== psaB, Photosystem I P700 chlorophyll a apoprotein A2 in Chlamydomonas reinhardtii ==

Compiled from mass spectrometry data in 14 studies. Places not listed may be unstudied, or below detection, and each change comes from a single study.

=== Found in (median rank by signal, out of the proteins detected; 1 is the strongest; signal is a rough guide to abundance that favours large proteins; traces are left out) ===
- cultured cells  no. 63 of 2000 (11 studies, middle half 50 to 96)

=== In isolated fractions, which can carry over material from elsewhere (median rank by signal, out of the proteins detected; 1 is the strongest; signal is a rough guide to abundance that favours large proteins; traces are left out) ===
- cultured cells, thylakoids  no. 18 of 2200 (1 study)
- thylakoids, BN-PAGE gel region  no. 17 of 820 (1 study)
- cultured cells, membranes  no. 67 of 1800 (1 study)
- chloroplasts, thylakoid membranes  no. 31 of 380 (1 study)

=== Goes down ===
- high light for 24 h vs normal light, in Chlamydomonas reinhardtii cells grown photoautotrophically in TP medium (strains CC-124, CC-125 and CC-4375 IFT46::YFP): 2.5× (n=12)